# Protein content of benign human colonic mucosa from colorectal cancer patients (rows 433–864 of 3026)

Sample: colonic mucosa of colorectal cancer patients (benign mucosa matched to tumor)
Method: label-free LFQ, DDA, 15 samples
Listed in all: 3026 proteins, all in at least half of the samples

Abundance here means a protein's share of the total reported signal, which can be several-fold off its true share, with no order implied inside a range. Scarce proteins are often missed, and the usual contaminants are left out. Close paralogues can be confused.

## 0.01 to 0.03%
gene name	accession
A0A1W2PNV4	A0A1W2PNV4
A8K413	A8K413
AARS1	P49588
ABHD11	Q8NFV4
ABHD14B	Q96IU4
ACAA1	P09110
ACADM	P11310
ACLY	P53396
ACO1	P21399
ACOT2	P49753
ACOX1	Q15067
ACSL5	Q9ULC5
ACTR1A	P61163
ADD1	P35611
ADD3	Q9UEY8
AGT	P01019
AHCY	P23526
AHCYL2	Q96HN2
AIFM1	O95831
AK1	P00568
AK3	Q9UIJ7
AKAP12	Q02952
AKR1B10	O60218
AKR1C3	P42330
ALDH18A1	P54886
ALDH6A1	Q02252
ALDH7A1	P49419
ALDH9A1	P49189
ANP32A	P39687
ANXA11	P50995
ANXA3	P12429
AP1B1	Q10567
AP2A2	O94973
AP2B1	P63010
APEH	P13798
APEX1	P27695
APOA4	P06727
APOH	P02749
ARCN1	P48444
ARPC3	O15145
ASAH1	Q13510
ASS1	P00966
ATL3	Q6DD88
ATP1B1	P05026
ATP2A2	P16615
ATP5PB	P24539
ATP5PF	P18859
ATP6V1A	P38606
ATP6V1B2	P21281
AZGP1	P25311
B4DLN1	B4DLN1
B7Z539	B7Z539
BANF1	O75531
C11orf54	Q9H0W9
CA12	O43570
CALU	O43852
CAMK2D	Q13557
CAPG	E7ENU9
CAPZA1	P52907
CAPZA2	P47755
CAST	P20810
CAV1	Q03135
CAVIN2	O95810
CCDC158	Q5M9N0
CCT3	P49368
CCT8	P50990
CD9	P21926
CDH1	P12830
CES1	P23141
CHGA	P10645
CKAP4	Q07065
CLIC4	Q9Y696
CLU	P10909
CMA1	P23946
CMBL	Q96DG6
CNN3	Q15417
COL18A1	P39060
COMT	P21964
COPB1	P53618
COPB2	P35606
COPE	O14579
CORO1B	Q9BR76
COTL1	Q14019
COX4I1	P13073
COX5B	P10606
COX6B1	P14854
COX7A2	P14406
CPT1A	P50416
CPT2	P23786
CRIP2	P52943
CRYZ	Q08257
CUTA	O60888
CYC1	P08574
DARS1	P14868
DBI	P07108
DCTN1	Q14203
DCTN2	Q13561
DDAH1	O94760
DDOST	P39656
DDT/DDTL	P30046
DDX17	Q92841
DDX39B	Q13838
DDX3X	O00571
DECR1	Q16698
DKFZp686C11235	Q6MZV7
DLAT	P10515
DLST	P36957
DMD	P11532
DNM2	P50570
DNPEP	Q9ULA0
DPP3	Q9NY33
DPT	Q07507
DSG2	Q14126
DYNLL1	P63167
ECI1	P42126
EEA1	Q15075
EEF1B2	P24534
EHD1	Q9H4M9
EIF3A	Q14152
EIF3B	P55884
EIF4H	Q15056
EIF6	P56537
EMILIN1	Q9Y6C2
ENO2	P09104
ENTPD5	O75356
EPB41L2	O43491
EPCAM	P16422
EPHX1	P07099
EPHX2	P34913
ERAP1	Q9NZ08
ERP29	P30040
ERP44	Q9BS26
ESYT1	Q9BSJ8
ETFB	P38117
F2	P00734
FARSA	Q9Y285
FBP1	Q2TU34
FLJ20699	A0A024R4V7
GALE	Q14376
GALM	Q96C23
GARS1	P41250
GART	P22102
GCN1	Q92616
GDI1	P31150
GGH	Q92820
GIGYF2	Q6Y7W6
GLO1	Q04760
GLOD4	Q9HC38
GMDS	O60547
GNAI2	P04899
GPA33	Q99795
GPD1L	Q8N335
GPD2	P43304
GRHPR	Q9UBQ7
GSS	P48637
GSTM3	P21266
GSTT1	P30711
H0YC42	H0YC42
H1-0	P07305
H1-5	P16401
H2AZ2/H2AZ1	Q71UI9
HBG1	P69891
HDGF	P51858
HDLBP	Q00341
HEXA	Q9BVJ8
HIBADH	P31937
HIBCH	Q6NVY1
HK1	P19367
HNRNPAB	Q99729
HNRNPC	P07910
HNRNPD	Q14103
HNRNPH1	P31943
HNRNPR	O43390
HNRNPUL2	Q1KMD3
HRG	P04196
HSDL2	Q6YN16
HSPA2	P54652
HSPA4	P34932
HSPE1	P61604
HSPE1-MOB4	S4R3N1
HUWE1	Q7Z6Z7
IARS2	Q9NSE4
IDH3A	P50213
IFI30	P13284
IGHG4	P01861
ILF2	Q12905
ILF3	Q12906
ILK	Q13418
IMMT	Q16891
IPO5	O00410
ISOC2	Q96AB3
ITGB4	P16144
ITIH4	Q14624
ITIH5	Q86UX2
KANK2	Q63ZY3
KARS1	Q15046
KCTD12	Q96CX2
KHDRBS1	Q07666
KHSRP	Q92945
KIF5B	P33176
KNG1	P01042
KRAS	P01116
KTN1	Q86UP2
LAMA5	O15230
LAMB1	P07942
LGALS3BP	Q08380
LGMN	Q99538
LIMA1	Q9UHB6
LIMS2	Q7Z4I7
LMNB2	Q03252
LONP1	P36776
LRG1	P02750
LRRC59	Q96AG4
LSP1	P33241
LTA4H	P09960
LYPLA1	O75608
MACROH2A1	O75367
MAP4	P27816
MAPK1	P28482
MAPRE1	Q15691
ME2	P23368
MGST3	O14880
MIF	P14174
MPST	P25325
MTHFD1	P11586
MTPN	P58546
MYO1A	Q9UBC5
MYO1D	O94832
MYOF	Q9NZM1
MZB1	Q8WU39
NAMPT	P43490
NAPRT	Q6XQN6
NDRG2	Q9UN36
NDUFA5	Q16718
NDUFA9	Q16795
NDUFV1	P49821
NIBAN1	Q9BZQ8
NIBAN2	Q96TA1
NID2	Q14112
NIPSNAP1	Q9BPW8
NMES1	Q9C002
NNT	Q13423
NONO	Q15233
NSF	P46459
NUDT21	O43809
NUMA1	Q14980
NUTF2	P61970
OLA1	Q9NTK5
OXCT1	P55809
PA2G4	Q9UQ80
PABPC1	P11940
PAFAH1B2	P68402
PAICS	P22234
PARP1	P09874
PARVA	Q9NVD7
PCBP2	Q15366
PCCB	P05166
PCK2	Q16822
PCMT1	P22061
PDCD4	Q53EL6
PDHB	P11177
PDLIM5	Q96HC4
PDXDC1	Q6P996
PDXK	O00764
PEA15	Q15121
PFKP	Q01813
PGLS	O95336
PGM2	Q96G03
PHB2	Q99623
PHPT1	Q9NRX4
PKP2	Q99959
PLG	P00747
PLIN3	O60664
PLIN4	Q96Q06
PLS3	P13797
PNP	P00491
POF1B	Q8WVV4
PPA2	Q9H2U2
PPP2CA	P67775
PRDX4	Q13162
PREP	P48147
PRKAR2A	P13861
PRKCSH	P14314
PRPH	P41219
PSMA1	P25786
PSMA2	P25787
PSMA4	P25789
PSMA5	P28066
PSMB1	P20618
PSMB2	P49721
PSMC4	P43686
PSMC5	P62195
PSMD1	Q99460
PSMD2	Q13200
PYCARD	Q9ULZ3
QARS1	P47897
RAB10	P61026
RAB11B	Q15907
RAB7A	P51149
RAD23B	P54727
RAN	P62826
RARS1	P54136
RBBP4	Q09028
RHOA	P61586
RNASE2	P10153
RNPEP	Q9H4A4
RPL10	X5D2T3
RPL4	P36578
RPL6	Q02878
RPL7	P18124
RPL7A	P62424
RPL8	P62917
RPL9	P32969
RPS10	A0A1W2PQS6
RPS11	P62280
RPS12	P25398
RPS13	P62277
RPS14	P62263
RPS17	P08708
RPS19	P39019
RPS3	P23396
RPS3A	P61247
RPS5	P46782
RPS9	P46781
RRBP1	Q9P2E9
RTCB	Q9Y3I0
RTN4	Q9NQC3
S100A10	P60903
S100A4	P26447
SAR1A	Q9NR31
SARS1	P49591
SCP2	P22307
SEC23A	Q15436
SEC31A	O94979
SEPTIN11	Q9NVA2
SEPTIN9	Q9UHD8
SERPINB1	P30740
SERPINB6	P35237
SERPINC1	P01008
SERPINF1	P36955
SERPING1	P05155
SF3B1	O75533
SH3BGRL	O75368
SH3BGRL3	Q9H299
SIAE	Q9HAT2
SLC25A24	Q6NUK1
SLC25A3	Q00325
SLC25A6	P12236
SLC4A1	P02730
SLMAP	Q14BN4
SNRNP200	O75643
SOD3	P08294
SORBS2	O94875
SPR	P35270
SRI	P30626
SSB	P05455
STIP1	P31948
STOM	P27105
STOML2	Q9UJZ1
SUB1	P53999
SUCLA2	B7ZAF6
SULT1B1	O43704
SYNCRIP	O60506
TALDO1	P37837
TARDBP	Q13148
TARS1	P26639
TES	Q9UGI8
TMOD3	Q9NYL9
TMSB10	P63313
TRIM25	Q14258
TRIM28	Q13263
TTR	P02766
TUBA1A/TUBA3D/TUBA3C/…	Q71U36
TUBA4A	P68366
TYMP	P19971
UBE2L3	P68036
UBE2N	P61088
UCHL1	P09936
USO1	O60763
USP14	P54578
UTRN	P46939
VARS1	P26640
VASP	P50552
VAT1	Q99536
VDAC3	Q9Y277
VPS16	Q9H269
VPS35	Q96QK1
VWA1	Q6PCB0
XPNPEP1	Q9NQW7
XPO1	O14980
YWHAH	Q04917
ZYX	Q15942

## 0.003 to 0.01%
symbol	accession
ACAT2	Q9BWD1
AP2A1	O95782
ARL8B	Q9NVJ2
C9	P02748
CFL2	Q9Y281
CHMP4B	Q9H444
COPZ1	P61923
CTSS	P25774
DNAJA2	O60884
DNM1L	O00429
EFTUD2	Q15029
EIF3E	P60228
FKBP4	Q02790
HK2	P52789
LASP1	Q14847
LMOD1	P29536
MTAP	Q13126
NDUFS3	O75489
PPP1R12A	O14974
PPP1R7	Q15435
PRPF19	Q9UMS4
PSMB10	P40306
PSMC6	P62333
PTGES3	Q15185
RNASET2	O00584
RPL12	P30050
RPL13	P26373
RPL15	P61313
RPL18	Q07020
RPS21	P63220
RPS27A	P62979
RTRAF	Q9Y224
SRSF1	Q07955
SRSF3	P84103
STAT3	P40763
SYMPK	Q92797
TMT1A	Q9H8H3
TXNL1	O43396
USP7	Q93009
VTN	P04004